Mus musculus Glg1, Golgi apparatus protein 1 (entries 1 to 242 of 484)

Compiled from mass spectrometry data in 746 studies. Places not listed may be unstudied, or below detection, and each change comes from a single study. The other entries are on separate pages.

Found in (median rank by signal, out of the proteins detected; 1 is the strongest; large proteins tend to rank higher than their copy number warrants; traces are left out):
• Purkinje cells; #70 of 2600 (1 study)
• NSC-34 cells; #110 of 6300 (1 study)
• colon epithelium (Mus musculus with Citrobacter rodentium); #170 of 6300 (1 study)
• skin fibroblasts; #160 of 5400 (1 study)
• N9 microglia; #200 of 6300 (1 study)
• cortical neurons (Mus musculus with West Nile virus); #200 of 4800 (1 study)
• B16 cells; #220 of 5600 (1 study)
• primary neurons; #240 of 5000 (2 studies, 140 to 350)
• alveolar type 2 cells; #230 of 3700 (1 study)
• lung fibroblasts; #320 of 7100 (1 study)
• spinal cord neural stem cells; #280 of 5400 (1 study)
• colon epithelial cells; #280 of 4700 (5 studies, 250 to 870)
• podocytes; #310 of 5500 (2 studies, 300 to 320)
• posterior presomitic mesoderm; #380 of 7400 (1 study)
• cortical astrocytes; #270 of 3900 (2 studies, 150 to 400)
• fibroblasts; #360 of 6400 (2 studies, 86 to 630)
• spermatogonia; #380 of 5900 (2 studies, 180 to 580)
• KP-1 cells; #300 of 3600 (1 study)
• anterior presomitic mesoderm; #440 of 7500 (1 study)
• somites; #440 of 7500 (1 study)
• hepatoma cells; #490 of 8600 (1 study)
• LLC cells; #390 of 5500 (1 study)
• forebrain excitatory neurons; #360 of 4700 (1 study)
• liver sinusoidal endothelial cells; #430 of 6500 (1 study)
• embryo head; #480 of 7400 (1 study)
• sublingual gland; #350 of 3900 (1 study)
• glomeruli; #560 of 9700 (1 study)
• MIN6 cells; #430 of 5600 (2 studies, 260 to 590)
• spermatocytes; #480 of 7000 (1 study)
• thalamus; #540 of 8800 (1 study)
• superior mesenteric artery; #290 of 2400 (1 study)
• spinal cord stem cell cultures; #430 of 4900 (1 study)
• activated CD4+ T cells; #420 of 4600 (2 studies, 350 to 490)
• KPK cells; #380 of 3700 (1 study)
• cortical cultures (Mus musculus with Human alphaherpesvirus 1); #410 of 4100 (1 study)
• Y1 cells; #380 of 3400 (1 study)
• MH22a cells; #520 of 6300 (1 study)
• lymph node T cells; #560 of 7000 (1 study)
• induced regulatory T cells; #420 of 3800 (1 study)
• liver endothelial cells; #440 of 4100 (1 study)
• dorsal root ganglion; #630 of 7900 (3 studies, 82 to 630)
• MutuDC cells; #570 of 6400 (1 study)
• diaphragm; #560 of 6100 (1 study)
• preosteoclasts; #540 of 5600 (1 study)
• bone marrow inflammatory monocytes; #590 of 6700 (1 study)
• kidney glomerulus; #680 of 8800 (1 study)
• pericytes; #520 of 5000 (1 study)
• mesangial cells; #450 of 3500 (1 study)
• ovary; #640 of 6900 (2 studies, 250 to 1000)
• retinal progenitor cells; #540 of 4700 (1 study)
• pancreatic epithelial cells; #580 of 5400 (1 study)
• tenocytes; #640 of 6200 (1 study)
• pancreatic islets; #620 of 5700 (6 studies, 120 to 790)
• inhibitory forebrain neurons; #520 of 3800 (1 study)
• gastric epithelial cells; #570 of 4400 (1 study)
• blood progenitor cells; #790 of 8300 (1 study)
• AML cells; #650 of 5600 (1 study)
• submandibular gland; #540 of 3900 (1 study)
• γδT17 cells; #680 of 6100 (1 study)
• 3T3-L1 adipocytes; #480 of 3000 (1 study)
• nucleus pulposus; #580 of 4300 (1 study)
• cortico-hippocampal neurons; #550 of 3800 (1 study)
• cortical cultures; #460 of 2700 (2 studies, 420 to 500)
• EpH4 cells; #380 of 1800 (1 study)
• ML-1 cells; #760 of 7000 (1 study)
• Th2 cells; #770 of 7200 (2 studies, 540 to 1000)
• NCU10K cells; #550 of 3600 (1 study)
• bone marrow monocytes; #580 of 4100 (1 study)
• back skin dermis; #400 of 1900 (1 study)
• primary myoblasts; #660 of 5000 (2 studies, 510 to 800)
• embryo; #700 of 5700 (1 study)
• B cells; #720 of 6000 (3 studies, 180 to 900)
• thoracic aorta; #830 of 7900 (1 study)
• calvarial osteoblasts; #660 of 4800 (1 study)
• pulmonary artery smooth muscle cells; #450 of 2200 (1 study)
• prefrontal cortex; #720 of 5600 (4 studies, 360 to 830)
• Hoxb8-FL cells; #490 of 2600 (1 study)
• osteoclasts; #570 of 3400 (1 study)
• head; #760 of 5800 (1 study)
• synovial fluid cells; #560 of 3100 (1 study)
• MEF cells; #720 of 5100 (1 study)
• glomerular endothelial cells; #640 of 4000 (1 study)
• NIH-3T3 cells; #710 of 4900 (7 studies, 470 to 2000)
• activated splenocytes; #730 of 5000 (1 study)
• kidney tubules; #800 of 6100 (2 studies, 750 to 860)
• CLU177 cells; #670 of 4100 (1 study)
• spleen B cells; #800 of 5900 (2 studies, 780 to 820)
• neural retina; #830 of 6200 (2 studies, 590 to 1100)
• TtT/GF cells; #470 of 2000 (1 study)
• neocortex; #770 of 5100 (1 study)
• bone marrow neutrophils; #660 of 3700 (4 studies, 600 to 1600)
• J774A.1 cells; #610 of 3200 (2 studies, 260 to 950)
• macrophages; #810 of 5500 (2 studies, 750 to 870)
• urine; #280 of 640 (3 studies, 140 to 300)
• peritoneal exudate cells; #770 of 4700 (1 study)
• intestinal crypt (Paneth cell-enriched); #350 of 1000 (1 study)
• ear dermis; #500 of 2000 (1 study)
• lung tumor; #790 of 5000 (2 studies, 690 to 900)
• intestinal crypts; #690 of 3800 (2 studies, 450 to 930)
• distal colon; #870 of 6000 (1 study)
• proximal colon; #870 of 5900 (1 study)
• Th17 cells; #780 of 4600 (2 studies, 170 to 1400)
• mini-oocytes; #900 of 6000 (1 study)
• intestine; #900 of 6000 (4 studies, 550 to 1700)
• intestinal epithelial cells; #990 of 7300 (1 study)
• tear fluid; #430 of 1300 (2 studies, 300 to 550)
• colon (Mus musculus with Citrobacter rodentium); #810 of 4700 (1 study)
• neural stem cells; #710 of 3600 (4 studies, 320 to 1400)
• GT1-7 cells; #730 of 3700 (1 study)
• IMG microglial cells; #1100 of 7700 (2 studies, 880 to 1300)
• RAW264.7 cells; #850 of 4900 (5 studies, 470 to 1200)
• lens; #680 of 3100 (2 studies, 610 to 740)
• T-cell blasts; #790 of 4100 (1 study)
• colon; #730 of 3400 (11 studies, middle half 600 to 1300)
• J774A.1 cells (Mus musculus with Mycobacterium smegmatis); #260 of 430 (1 study)
• bEnd.3 cells; #930 of 5300 (2 studies, 660 to 1200)
• astrocytes; #1100 of 6800 (2 studies, 900 to 1200)
• forebrain; #1100 of 7600 (1 study)
• neural progenitor cells; #830 of 4000 (2 studies, 560 to 1100)
• pancreas; #1100 of 7000 (3 studies, 770 to 3100)
• splenic red pulp macrophages; #1100 of 6400 (1 study)
• bone marrow-derived macrophages; #870 of 4300 (12 studies, middle half 290 to 1100)
• hepatocellular carcinoma tumor; #440 of 1100 (1 study)
• heart left ventricle; #870 of 4200 (5 studies, 480 to 1000)
• hippocampal neurons; #1200 of 7300 (2 studies, 830 to 1500)
• cultured hippocampal neurons; #900 of 4400 (1 study)
• kidney; #970 of 5100 (25 studies, middle half 670 to 1300)
• gastruloids; #970 of 5000 (1 study)
• cytotoxic T cells; #1100 of 6600 (5 studies, 1000 to 1500)
• bone marrow pro/pre-B cells; #900 of 4200 (1 study)
• left atrium; #1000 of 5300 (2 studies, 750 to 1300)
• tail tendon; #670 of 2300 (1 study)
• cortical neurons; #970 of 4900 (9 studies, middle half 430 to 1300)
• Ba/F3 cells; #980 of 4900 (3 studies, 660 to 1200)
• lineage-negative bone marrow cells; #880 of 4000 (1 study)
• cortical thymic epithelial cells; #760 of 2900 (1 study)
• aortic arch; #620 of 1900 (2 studies, 580 to 660)
• hippocampal CA pyramidal cell layer; #860 of 3800 (1 study)
• muscle; #830 of 3500 (1 study)
• MPC3 cells; #710 of 2500 (1 study)
• naive CD4+ T cells; #890 of 3800 (3 studies, 660 to 1900)
• testis; #1100 of 5500 (8 studies, middle half 760 to 1300)
• spinal cord macrophages; #1400 of 8400 (1 study)
• ileum; #920 of 3800 (2 studies, 820 to 1000)
• dentate gyrus granule cell layer; #910 of 3700 (1 study)
• intestinal organoids; #1000 of 4600 (3 studies, 600 to 1200)
• right atrium; #1100 of 5500 (2 studies, 840 to 1400)
• reprogrammed hepatocytes; #940 of 3800 (1 study)
• Hoxb8-derived macrophages; #1100 of 5100 (2 studies, 780 to 1400)
• gonadal white adipocytes; #1300 of 7600 (1 study)
• cardiac outflow tract; #1200 of 6200 (1 study)
• mixed forebrain culture; #890 of 3300 (1 study)
• embryonic stem cells; #1100 of 5000 (24 studies, middle half 800 to 1700)
• RIL-175 cells; #670 of 1900 (1 study)
• sperm; #1000 of 4200 (3 studies, 160 to 1200)
• cardiomyocytes; #970 of 3900 (2 studies, 970 to 980)
• mIMCD-3 cells; #1100 of 5100 (2 studies, 1000 to 1200)
• prostate; #870 of 3100 (2 studies, 820 to 910)
• cortical GFP-negative cells; #990 of 3900 (2 studies, 780 to 1200)
• small intestine epithelium; #1000 of 4200 (2 studies, 970 to 1100)
• blood basophils; #960 of 3700 (1 study)
• aortic root; #790 of 2400 (1 study)
• pluripotent stem cells; #1300 of 7000 (1 study)
• brain endothelial cells; #1100 of 4300 (5 studies, 470 to 1500)
• embryonic fibroblasts; #1100 of 4800 (26 studies, middle half 630 to 1300)
• visceral adipose tissue; #1500 of 8700 (1 study)
• Hepa 1-6 cells; #1400 of 7800 (1 study)
• large intestine; #1400 of 7300 (1 study)
• kidney medullary cells; #1100 of 4200 (1 study)
• skin; #860 of 2700 (3 studies, 790 to 1500)
• lung neutrophils; #1100 of 4000 (2 studies, 890 to 1200)
• lung; #1200 of 5400 (20 studies, middle half 820 to 1600)
• embryonic cerebral cortex; #1300 of 6200 (2 studies, 1200 to 1400)
• Neuro-2a cells; #1400 of 6900 (3 studies, 970 to 2100)
• cancer-associated fibroblasts; #1300 of 5500 (1 study)
• immortalized bone marrow-derived macrophages; #1100 of 4400 (5 studies, 770 to 1500)
• bone marrow-derived dendritic cells; #940 of 2900 (2 studies, 890 to 980)
• C2C12 myotubes; #1100 of 3700 (4 studies, 920 to 1600)
• C2C12 cells; #1500 of 7200 (1 study)
• hypothalamus; #1400 of 6200 (6 studies, 950 to 2300)
• epididymal white adipose tissue; #1200 of 4800 (5 studies, 440 to 1700)
• naive CD8+ T cells; #1200 of 4700 (2 studies, 1100 to 1300)
• tendon; #980 of 3000 (2 studies, 730 to 1200)
• spleen; #1400 of 6300 (12 studies, middle half 820 to 1700)
• stomach; #1600 of 7700 (3 studies, 1400 to 1900)
• circle of Willis; #1100 of 4000 (1 study)
• brain; #1300 of 5200 (40 studies, middle half 920 to 2100)
• peritoneal mast cells; #1300 of 4700 (1 study)
• iKras PDAC cells; #1300 of 5100 (1 study)
• cerebral microvessels; #880 of 2300 (1 study)
• lacrimal gland; #700 of 1500 (1 study)
• CD4+ T cells; #1600 of 7100 (7 studies, 370 to 2800)
• T cells; #1500 of 6100 (3 studies, 510 to 1600)
• calvaria; #1300 of 4600 (1 study)
• right ventricle; #1300 of 4900 (3 studies, 820 to 1800)
• liver-recruited macrophages; #1300 of 4600 (1 study)
• ventral tegmental area; #1100 of 3200 (1 study)
• activated B cells; #1700 of 7800 (2 studies, 1300 to 2000)
• left ventricle; #1300 of 4800 (5 studies, 860 to 2000)
• thymus; #1700 of 7800 (3 studies, 1000 to 2800)
• retina; #1200 of 3800 (14 studies, middle half 770 to 1500)
• alveolar macrophages; #1200 of 4000 (1 study)
• cecum; #1200 of 4200 (1 study)
• muscle stem cells; #1500 of 5900 (2 studies, 1400 to 1600)
• preCFU-E bone marrow progenitors; #1300 of 4400 (1 study)
• peritoneal macrophages; #1600 of 6800 (1 study)
• BV-2 cells; #1500 of 6000 (5 studies, 1500 to 2100)
• heart; #1300 of 4100 (29 studies, middle half 1000 to 1900)
• E0771 cells; #1500 of 6000 (1 study)
• brainstem; #1400 of 5000 (2 studies, 1100 to 1600)
• microglia; #1500 of 5600 (10 studies, middle half 1200 to 1700)
• femur; #1600 of 6200 (1 study)
• forearm bone; #1600 of 6400 (1 study)
• forepaw; #1200 of 3500 (1 study)
• cecal submucosal edema; #920 of 2100 (1 study)
• cerebral cortex; #1400 of 5000 (13 studies, middle half 1200 to 1800)
• lymph node fibroblastic reticular cells; #1100 of 2800 (1 study)
• aorta; #1300 of 4000 (4 studies, 730 to 1500)
• leukemia stem cells; #1600 of 6100 (2 studies, 1300 to 1800)
• CGR8 cells; #1600 of 6000 (1 study)
• cultured microglia; #1700 of 7000 (1 study)
• hepatocytes; #1500 of 5300 (4 studies, 470 to 1900)
• frontal cortex; #1500 of 5400 (2 studies, 1400 to 1600)
• small intestine; #1600 of 6000 (2 studies, 1400 to 1900)
• cerebellum; #1600 of 5700 (8 studies, middle half 1400 to 2100)
• bone marrow; #1400 of 4400 (4 studies, 640 to 1800)
• Hoxb8-derived neutrophils; #1300 of 3900 (1 study)
• bone marrow-derived dendritic cells (Mus musculus with Murine coronavirus); #1100 of 2600 (1 study)
• Hoxb8 progenitor cells; #1500 of 4800 (1 study)
• suprachiasmatic nucleus; #840 of 1500 (1 study)
• small mesenteric artery; #720 of 1100 (1 study)
• subcutaneous adipose tissue; #1700 of 6200 (2 studies, 1700 to 1800)
• hippocampus; #1400 of 4300 (40 studies, middle half 1100 to 2100)
• pelvis; #1700 of 6100 (1 study)
• skeletal muscle fibers; #950 of 1800 (1 study)
• B16-F10 cells; #1900 of 7400 (1 study)
• marginal zone B cells; #1600 of 4900 (1 study)
• splenic marginal zone B cells; #1600 of 4900 (1 study)
• paw skin; #1900 of 6900 (2 studies, 1700 to 2000)
• jejunum; #1500 of 4500 (4 studies, 780 to 1600)
• cardiac endothelial cells; #1100 of 2100 (1 study)
• AML12 cells; #1500 of 4100 (3 studies, 650 to 1600)